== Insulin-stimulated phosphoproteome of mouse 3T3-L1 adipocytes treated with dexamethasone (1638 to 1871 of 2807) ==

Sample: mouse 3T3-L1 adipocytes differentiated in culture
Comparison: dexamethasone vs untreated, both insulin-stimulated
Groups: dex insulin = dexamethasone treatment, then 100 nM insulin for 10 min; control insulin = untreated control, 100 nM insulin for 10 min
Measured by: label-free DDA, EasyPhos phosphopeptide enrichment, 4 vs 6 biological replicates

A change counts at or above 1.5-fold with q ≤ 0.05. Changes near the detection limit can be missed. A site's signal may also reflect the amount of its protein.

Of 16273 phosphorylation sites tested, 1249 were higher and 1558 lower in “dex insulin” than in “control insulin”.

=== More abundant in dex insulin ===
gene	residue	accession	protein name	factor	replicates agreeing
Tns1	S971	E9Q0S6	Tensin-1	1.9-fold	4/4
Rbpms	T118	Q9WVB0	RNA-binding protein with multiple splicing	1.9-fold	4/4
Mia2	S1154	Q91ZV0	Melanoma inhibitory activity protein 2	1.9-fold	4/4
Rbm10	S89	Q99KG3	RNA-binding protein 10	1.9-fold	4/4
Ppp1r12c	S454	Q3UMT1	Protein phosphatase 1 regulatory subunit 12C	1.9-fold	4/4
Mplkip	S46	Q9D011	M-phase-specific PLK1-interacting protein	1.9-fold	4/4
Cycs	Y98	P62897	Cytochrome c, somatic	1.9-fold	4/4
Ccdc86	S253	Q9JJ89	Coiled-coil domain-containing protein 86	1.9-fold	4/4
Pcnt	S1437	P48725	Pericentrin	1.9-fold	4/4
Bcl2l13	S35	P59017	Bcl-2-like protein 13	1.8-fold	4/4
Srrm2	S531 and/or S533	Q8BTI8	Serine/arginine repetitive matrix protein 2	1.8-fold	4/4
Phldb1	S463	Q6PDH0	Pleckstrin homology-like domain family B member 1	1.8-fold	4/4
Hdac4	S465	Q6NZM9	Histone deacetylase 4	1.8-fold	3/3
Sgta	T82	Q8BJU0	Small glutamine-rich tetratricopeptide repeat-containing protein alpha	1.8-fold	4/4
Arhgap42	S778	B2RQE8	Rho GTPase-activating protein 42	1.8-fold	4/4
Srsf3	S128 and/or S130	P84104	Serine/arginine-rich splicing factor 3	1.8-fold	4/4
Nrip1	S519	Q8CBD1	Nuclear receptor-interacting protein 1	1.8-fold	4/4
Chd1	S1688	P40201	Chromodomain-helicase-DNA-binding protein 1	1.8-fold	3/3
Pdap1	S178	Q3UHX2	28 kDa heat- and acid-stable phosphoprotein	1.8-fold	4/4
Dnttip2	S512	Q8R2M2	Deoxynucleotidyltransferase terminal-interacting protein 2	1.8-fold	4/4
Crtc3	S62	Q91X84	CREB-regulated transcription coactivator 3	1.8-fold	4/4
Prkcsh	S24	O08795	Glucosidase 2 subunit beta	1.8-fold	4/4
Dek	S33	Q7TNV0	Protein DEK	1.8-fold	4/4
Ubn2	S1091	Q80WC1	Ubinuclein-2	1.8-fold	4/4
Pkp2	S102	Q9CQ73	Plakophilin-2	1.8-fold	4/4
Mettl26	S149	Q9DCS2	Methyltransferase-like 26	1.8-fold	4/4
Znf394	S130	Q9Z1D9	Zinc finger protein 394	1.8-fold	4/4
Gas7	S108	Q60780	Growth arrest-specific protein 7	1.8-fold	4/4
Nup153	S615	E9Q3G8	Nuclear pore complex protein Nup153	1.8-fold	4/4
Phldb1	S445	Q6PDH0	Pleckstrin homology-like domain family B member 1	1.8-fold	4/4
Baiap2	S455	Q8BKX1	BAR/IMD domain-containing adapter protein 2	1.8-fold	4/4
Camkk2	S511	Q8C078	Calcium/calmodulin-dependent protein kinase kinase 2	1.8-fold	4/4
Itsn1	S971	Q9Z0R4	Intersectin-1	1.8-fold	4/4
Golgb1	S2989	E9PVZ8	Golgin B1	1.8-fold	4/4
Mia2	S1185	Q91ZV0	Melanoma inhibitory activity protein 2	1.8-fold	4/4
Nolc1	S626	E9Q5C9	Nucleolar and coiled-body phosphoprotein 1	1.8-fold	4/4
Tra2b	Y207	P62996	Transformer-2 protein homolog beta	1.8-fold	4/4
Srsf9	Y207	Q9D0B0	Serine/arginine-rich splicing factor 9	1.8-fold	4/4
Brd8	S284	Q8R3B7	Bromodomain-containing protein 8	1.8-fold	3/3
Rangap1	S405	P46061	Ran GTPase-activating protein 1	1.8-fold	4/4
Ppa1	S275	Q9D819	Inorganic pyrophosphatase	1.8-fold	4/4
Irs2	S907	P81122	Insulin receptor substrate 2	1.8-fold	4/4
Irs2	S556	P81122	Insulin receptor substrate 2	1.8-fold	4/4
Son	S2047 and/or S2049	Q9QX47	Protein SON	1.8-fold	4/4
Dffa	S314	O54786	DNA fragmentation factor subunit alpha	1.8-fold	4/4
Srrm2	S1000	Q8BTI8	Serine/arginine repetitive matrix protein 2	1.8-fold	3/3
Leo1	S247 and/or S255	Q5XJE5	RNA polymerase-associated protein LEO1	1.8-fold	4/4
Tsc22d2	S587	E9Q7M2	TSC22 domain family protein 2	1.8-fold	4/4
Srsf3	S126	P84104	Serine/arginine-rich splicing factor 3	1.8-fold	4/4
Polr1f	S299	Q78WZ7	DNA-directed RNA polymerase I subunit RPA43	1.8-fold	4/4
Lmna	S301	P48678	Prelamin-A/C	1.8-fold	4/4
Thrap3	S915	Q569Z6	Thyroid hormone receptor-associated protein 3	1.8-fold	3/3
Thrap3	S264	Q569Z6	Thyroid hormone receptor-associated protein 3	1.8-fold	4/4
Smcr8	S488	Q3UMB5	Guanine nucleotide exchange protein SMCR8	1.8-fold	4/4
Fam13a	S558	Q8BGI4	Protein FAM13A	1.8-fold	4/4
Golga4	S93	Q91VW5	Golgin subfamily A member 4	1.8-fold	4/4
Mrps28	S72	Q9CY16	Small ribosomal subunit protein bS1m	1.8-fold	4/4
Fnbp1	S299	Q80TY0	Formin-binding protein 1	1.8-fold	4/4
Ppargc1b	S145	Q8VHJ7	Peroxisome proliferator-activated receptor gamma coactivator 1-beta	1.8-fold	4/4
Etv6	S215	P97360	Transcription factor ETV6	1.8-fold	4/4
Bclaf1	S289	Q8K019	Bcl-2-associated transcription factor 1	1.8-fold	4/4
Lpin3	S218	Q99PI4	Phosphatidate phosphatase LPIN3	1.8-fold	4/4
Tmod3	S71	Q9JHJ0	Tropomodulin-3	1.8-fold	4/4
Layn	S286	Q8C351	Layilin	1.8-fold	4/4
Trafd1	S478	Q3UDK1	TRAF-type zinc finger domain-containing protein 1	1.8-fold	4/4
Irs2	S306	P81122	Insulin receptor substrate 2	1.8-fold	4/4
Fosl2	S200	P47930	Fos-related antigen 2	1.8-fold	4/4
Cavin2	S327	Q63918	Caveolae-associated protein 2	1.8-fold	2/2
Eps15l1	S695	Q60902	Epidermal growth factor receptor substrate 15-like 1	1.8-fold	4/4
Ssbp2	T333	Q9CYZ8	Single-stranded DNA-binding protein 2	1.8-fold	4/4
Osbp	S238	Q3B7Z2	Oxysterol-binding protein 1	1.8-fold	4/4
Sh3pxd2a	S420	O89032	SH3 and PX domain-containing protein 2A	1.8-fold	4/4
Trafd1	S278	Q3UDK1	TRAF-type zinc finger domain-containing protein 1	1.8-fold	4/4
Zfand5	S48	O88878	AN1-type zinc finger protein 5	1.8-fold	4/4
Pcm1	S957	Q9R0L6	Pericentriolar material 1 protein	1.8-fold	4/4
Trim24	S655	Q64127	Transcription intermediary factor 1-alpha	1.8-fold	4/4
Ddx3x	S612	Q62167	ATP-dependent RNA helicase DDX3X	1.8-fold	4/4
Nherf1	S297	P70441	Na(+)/H(+) exchange regulatory cofactor NHE-RF1	1.8-fold	4/4
Ubap2l	T439	Q80X50	Ubiquitin-associated protein 2-like	1.8-fold	2/2
Ahnak	S5198	E9Q616	AHNAK nucleoprotein	1.8-fold	4/4
Tns1	S867	E9Q0S6	Tensin-1	1.8-fold	4/4
Nup98	S653	Q6PFD9	Nuclear pore complex protein Nup98-Nup96	1.8-fold	4/4
Prr14	S135	Q7TPN9	Proline-rich protein 14	1.8-fold	4/4
Gsn	T740	P13020	Gelsolin	1.8-fold	4/4
Bclaf1	S284	Q8K019	Bcl-2-associated transcription factor 1	1.8-fold	4/4
Tacc2	S933	Q9JJG0	Transforming acidic coiled-coil-containing protein 2	1.8-fold	4/4
Ybx1	S163	P62960	Y-box-binding protein 1	1.8-fold	4/4
Nol8	S306	Q3UHX0	Nucleolar protein 8	1.8-fold	4/4
Sik2	S545	Q8CFH6	Serine/threonine-protein kinase SIK2	1.8-fold	4/4
Col1a2	T1289	Q01149	Collagen alpha-2(I) chain	1.8-fold	3/3
Srsf5	S250	O35326	Serine/arginine-rich splicing factor 5	1.8-fold	4/4
Kgd4	S60	Q9CQX8	Alpha-ketoglutarate dehydrogenase component 4	1.8-fold	4/4
Caskin2	S696 and/or S699	Q8VHK1	Caskin-2	1.8-fold	4/4
Bclaf1	S688	Q8K019	Bcl-2-associated transcription factor 1	1.8-fold	4/4
Vim	S438	P20152	Vimentin	1.8-fold	3/3
Nup35	S258	Q8R4R6	Nucleoporin NUP35	1.8-fold	4/4
Ddx3x	S606	Q62167	ATP-dependent RNA helicase DDX3X	1.8-fold	4/4
Cdc42ep1	S121	Q91W92	Cdc42 effector protein 1	1.8-fold	4/4
Pacsin3	S319	Q99JB8	Protein kinase C and casein kinase II substrate protein 3	1.8-fold	4/4
Etv6	S205	P97360	Transcription factor ETV6	1.8-fold	4/4
Prkab1	S108	Q9R078	5'-AMP-activated protein kinase subunit beta-1	1.8-fold	4/4
Bclaf1	S656	Q8K019	Bcl-2-associated transcription factor 1	1.8-fold	4/4
Rmdn3	S46	Q3UJU9	Regulator of microtubule dynamics protein 3	1.8-fold	4/4
Peak1	Y632	Q69Z38	Inactive tyrosine-protein kinase PEAK1	1.8-fold	4/4
Srsf2	S191	Q62093	Serine/arginine-rich splicing factor 2	1.8-fold	4/4
Nup50	S234	Q9JIH2	Nuclear pore complex protein Nup50	1.8-fold	4/4
Numa1	S1221	E9Q7G0	Nuclear mitotic apparatus protein 1	1.8-fold	4/4
Zc3h13	S380	E9Q784	Zinc finger CCCH domain-containing protein 13	1.8-fold	4/4
Srrm2	S700 and/or S702 and/or S704	Q8BTI8	Serine/arginine repetitive matrix protein 2	1.7-fold	4/4
Ing5	S118	Q9D8Y8	Inhibitor of growth protein 5	1.7-fold	4/4
Cep350	S2221	E9Q309	Centrosome-associated protein 350	1.7-fold	4/4
Mef2a	S253	Q60929	Myocyte-specific enhancer factor 2A	1.7-fold	4/4
Zfp36l1	S54	P23950	mRNA decay activator protein ZFP36L1	1.7-fold	4/4
Brd4	S1048	Q9ESU6	Bromodomain-containing protein 4	1.7-fold	4/4
Zkscan3	S223	Q91VW9	Zinc finger protein with KRAB and SCAN domains 3	1.7-fold	4/4
Scrib	S503	Q80U72	Protein scribble homolog	1.7-fold	4/4
Zc3h18	S528	Q0P678	Zinc finger CCCH domain-containing protein 18	1.7-fold	4/4

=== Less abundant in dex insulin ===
gene	site	protein id	protein	factor	replicates agreeing
Map4k4	S646	P97820	Mitogen-activated protein kinase kinase kinase kinase 4	2.1-fold	4/4
Eif4ebp1	S82	Q60876	Eukaryotic translation initiation factor 4E-binding protein 1	2.1-fold	4/4
Add1	S355	Q9QYC0	Alpha-adducin	2.1-fold	2/2
Nfatc4	S289	Q8K120	Nuclear factor of activated T-cells, cytoplasmic 4	2.1-fold	4/4
Zfhx3	S426	Q61329	Zinc finger homeobox protein 3	2.1-fold	2/2
Lbh	S63	Q9CX60	Protein LBH	2.1-fold	3/3
Sort1	S819	Q6PHU5	Sortilin	2.1-fold	4/4
Flna	S1459	Q8BTM8	Filamin-A	2.1-fold	3/3
Copa	S402	Q8CIE6	Coatomer subunit alpha	2.1-fold	4/4
Map1a	S1648	Q9QYR6	Microtubule-associated protein 1A	2.1-fold	4/4
Rps6ka5	S862	Q8C050	Ribosomal protein S6 kinase alpha-5	2.1-fold	4/4
Pde3b	S296	Q61409	cGMP-inhibited 3',5'-cyclic phosphodiesterase 3B	2.1-fold	4/4
Irs1	S612	P35569	Insulin receptor substrate 1	2.1-fold	2/2
Dop1b	S1167	Q3UHQ6	Protein DOP1B	2.1-fold	4/4
Epb41l1	S578	Q9Z2H5	Band 4.1-like protein 1	2.1-fold	4/4
Eif3h	S183	Q91WK2	Eukaryotic translation initiation factor 3 subunit H	2.1-fold	4/4
Fchsd2	S644	Q3USJ8	F-BAR and double SH3 domains protein 2	2.1-fold	4/4
Ppip5k1	T958	A2ARP1	Inositol hexakisphosphate and diphosphoinositol-pentakisphosphate kinase 1	2.1-fold	4/4
Ikbkb	S672	O88351	Inhibitor of nuclear factor kappa-B kinase subunit beta	2.1-fold	4/4
Lima1	S372	Q9ERG0	LIM domain and actin-binding protein 1	2.1-fold	3/3
Usp9x	S1600	P70398	Ubiquitin carboxyl-terminal hydrolase 9X	2.1-fold	4/4
Als2	S486	Q920R0	Alsin	2.1-fold	4/4
Ubr4	S362	A2AN08	E3 ubiquitin-protein ligase UBR4	2.1-fold	2/2
Phldb2	S159	Q8K1N2	Pleckstrin homology-like domain family B member 2	2.1-fold	2/2
Vcp	S748	Q01853	Transitional endoplasmic reticulum ATPase	2.1-fold	4/4
Camlg	S146	P49070	Guided entry of tail-anchored proteins factor CAMLG	2.1-fold	4/4
Wiz	T1049	O88286	Protein Wiz	2.1-fold	4/4
Pip4k2b	Y320	Q80XI4	Phosphatidylinositol 5-phosphate 4-kinase type-2 beta	2.1-fold	4/4
Sh3bp4	S245	Q921I6	SH3 domain-binding protein 4	2.1-fold	4/4
Irs1	T497	P35569	Insulin receptor substrate 1	2.1-fold	2/2
Kif21a	S857	Q9QXL2	Kinesin-like protein KIF21A	2.1-fold	2/2
Adgra2	S973	Q91ZV8	Adhesion G protein-coupled receptor A2	2.1-fold	4/4
Dtx3l	S9	Q3UIR3	E3 ubiquitin-protein ligase DTX3L	2.1-fold	4/4
Srpk2	T332	O54781	SRSF protein kinase 2	2.1-fold	4/4
Srpk2	T331	O54781	SRSF protein kinase 2	2.1-fold	4/4
Ppip5k1	S959	A2ARP1	Inositol hexakisphosphate and diphosphoinositol-pentakisphosphate kinase 1	2.1-fold	4/4
Epb41l1	S665	Q9Z2H5	Band 4.1-like protein 1	2.1-fold	4/4
Trappc12	T130	Q8K2L8	Trafficking protein particle complex subunit 12	2.1-fold	3/3
Stard3nl	S39	Q9DCI3	STARD3 N-terminal-like protein	2-fold	4/4
Numa1	S274	E9Q7G0	Nuclear mitotic apparatus protein 1	2-fold	4/4
Dab2ip	S992	Q3UHC7	Disabled homolog 2-interacting protein	2-fold	4/4
Rps6ka3	T365	P18654	Ribosomal protein S6 kinase alpha-3	2-fold	4/4
Rap1a/Rap1b	S39	P62835	Ras-related protein Rap-1A	2-fold	2/2
Ano8	S665	Q6PB70	Anoctamin-8	2-fold	4/4
Dtx3l	S4	Q3UIR3	E3 ubiquitin-protein ligase DTX3L	2-fold	4/4
Sec62	S356	Q8BU14	Translocation protein SEC62	2-fold	3/3
Nfib	S333	P97863	Nuclear factor 1 B-type	2-fold	3/3
Ahnak	S3744	E9Q616	AHNAK nucleoprotein	2-fold	4/4
Plin1	S439	Q8CGN5	Perilipin-1	2-fold	4/4
Arhgap35	S975	Q91YM2	Rho GTPase-activating protein 35	2-fold	4/4
Rragc	T95	Q99K70	Ras-related GTP-binding protein C	2-fold	4/4
Rffl	S243	Q6ZQM0	E3 ubiquitin-protein ligase rififylin	2-fold	4/4
Stmn1	S16	P54227	Stathmin	2-fold	4/4
Cndp2	Y360	Q9D1A2	Cytosolic non-specific dipeptidase	2-fold	4/4
Abi2	S221	P62484	Abl interactor 2	2-fold	4/4
Myo9b	S1264	Q9QY06	Unconventional myosin-IXb	2-fold	4/4
Arap1	Y234	Q4LDD4	Arf-GAP with Rho-GAP domain, ANK repeat and PH domain-containing protein 1	2-fold	4/4
Jpt2	S30	Q6PGH2	Jupiter microtubule associated homolog 2	2-fold	4/4
Palld	S782	Q9ET54	Palladin	2-fold	4/4
Epb41l1	S684	Q9Z2H5	Band 4.1-like protein 1	2-fold	4/4
Pex1	S1212	Q5BL07	Peroxisomal ATPase PEX1	2-fold	4/4
FAM120A	S382	Q6A0A9	Constitutive coactivator of PPAR-gamma-like protein 1	2-fold	4/4
Fam120c	S436	Q8C3F2	Constitutive coactivator of PPAR-gamma-like protein 2	2-fold	4/4
Zeb2	S1167	Q9R0G7	Zinc finger E-box-binding homeobox 2	2-fold	4/4
Ldb3	T119	Q9JKS4	LIM domain-binding protein 3	2-fold	4/4
Phldb2	S486	Q8K1N2	Pleckstrin homology-like domain family B member 2	2-fold	4/4
Add1	S586	Q9QYC0	Alpha-adducin	2-fold	4/4
Ccdc88a	S1588	Q5SNZ0	Girdin	2-fold	4/4
Cald1	S764	E9QA15	Caldesmon 1	2-fold	4/4
Ehbp1l1	S1444	Q99MS7	EH domain-binding protein 1-like protein 1	2-fold	4/4
Septin6	S416	Q9R1T4	Septin-6	2-fold	4/4
Arhgef2	S646	Q60875	Rho guanine nucleotide exchange factor 2	2-fold	4/4
Fam91a1	S671	Q3UVG3	Protein FAM91A1	2-fold	4/4
Pde3b	S421	Q61409	cGMP-inhibited 3',5'-cyclic phosphodiesterase 3B	2-fold	4/4
Afap1l2	S589	Q5DTU0	Actin filament-associated protein 1-like 2	2-fold	3/3
Tpd52l2	S12	Q9CYZ2	Tumor protein D54	2-fold	4/4
Tmem245	S12	B1AZA5	Transmembrane protein 245	2-fold	4/4
Mtss1	S636	Q8R1S4	Protein MTSS 1	2-fold	4/4
Tmem245	S16	B1AZA5	Transmembrane protein 245	2-fold	4/4
Syvn1	S608	Q9DBY1	E3 ubiquitin-protein ligase synoviolin	2-fold	4/4
Pde3b	S274	Q61409	cGMP-inhibited 3',5'-cyclic phosphodiesterase 3B	2-fold	4/4
Tfg	S198	Q9Z1A1	TFG protein	2-fold	4/4
Pde3b	S273	Q61409	cGMP-inhibited 3',5'-cyclic phosphodiesterase 3B	2-fold	4/4
Araf	T181	P04627	Serine/threonine-protein kinase A-Raf	2-fold	4/4
Araf	S186	P04627	Serine/threonine-protein kinase A-Raf	2-fold	4/4
Asap1	S1059	Q9QWY8	Arf-GAP with SH3 domain, ANK repeat and PH domain-containing protein 1	2-fold	4/4
Fasn	S2201	P19096	Fatty acid synthase	2-fold	4/4
Ano8	S637	Q6PB70	Anoctamin-8	2-fold	4/4
Arhgap29	S1149	Q8CGF1	Rho GTPase-activating protein 29	2-fold	4/4
Ttc3	S1060	O88196	E3 ubiquitin-protein ligase TTC3	2-fold	2/2
Lyst	S195	P97412	Lysosomal-trafficking regulator	2-fold	4/4
Trarg1	S80	Q8C838	Trafficking regulator of GLUT4 1	2-fold	4/4
Ahnak	S213	E9Q616	AHNAK nucleoprotein	2-fold	4/4
Pcm1	S69	Q9R0L6	Pericentriolar material 1 protein	2-fold	4/4
Trim56	S454	Q80VI1	E3 ubiquitin-protein ligase TRIM56	2-fold	4/4
Akap10	S278	O88845	A-kinase anchor protein 10, mitochondrial	2-fold	4/4
Map1a	S908	Q9QYR6	Microtubule-associated protein 1A	2-fold	4/4
Plekhm1	S466	Q7TSI1	Pleckstrin homology domain-containing family M member 1	2-fold	4/4
Ube3b	S420	Q9ES34	Ubiquitin-protein ligase E3B	2-fold	4/4
Acaca	S1258 and/or S1262	Q5SWU9	Acetyl-CoA carboxylase 1	2-fold	4/4
Sptbn1	S2137	Q62261	Spectrin beta chain, non-erythrocytic 1	2-fold	4/4
Dennd5a	S1085	Q6PAL8	DENN domain-containing protein 5A	2-fold	4/4
Map1a	S991	Q9QYR6	Microtubule-associated protein 1A	2-fold	4/4
Uckl1	S13	Q91YL3	Uridine-cytidine kinase-like 1	2-fold	4/4
Slc16a1	S491	P53986	Monocarboxylate transporter 1	2-fold	4/4
Usp24	S2074	B1AY13	Ubiquitin carboxyl-terminal hydrolase 24	2-fold	4/4
Rragc	Y5	Q99K70	Ras-related GTP-binding protein C	2-fold	4/4
Map1a	S1008	Q9QYR6	Microtubule-associated protein 1A	2-fold	4/4
Ppp1r18	S208	Q8BQ30	Phostensin	2-fold	4/4
Cfl2	S3	P45591	Cofilin-2	2-fold	4/4
Arhgap22	S387	Q8BL80	Rho GTPase-activating protein 22	2-fold	2/2
Map1a	S667	Q9QYR6	Microtubule-associated protein 1A	2-fold	4/4
Rps6ka3	S715	P18654	Ribosomal protein S6 kinase alpha-3	2-fold	4/4
Nmnat1	S137	Q9EPA7	Nicotinamide/nicotinic acid mononucleotide adenylyltransferase 1	2-fold	4/4
Pde4a	Y149	O89084	3',5'-cyclic-AMP phosphodiesterase 4A	2-fold	3/3
Psma8/Psma7	S203	Q9CWH6	Proteasome subunit alpha type-8	2-fold	4/4
Dclk1	S355	Q9JLM8	Serine/threonine-protein kinase DCLK1	2-fold	4/4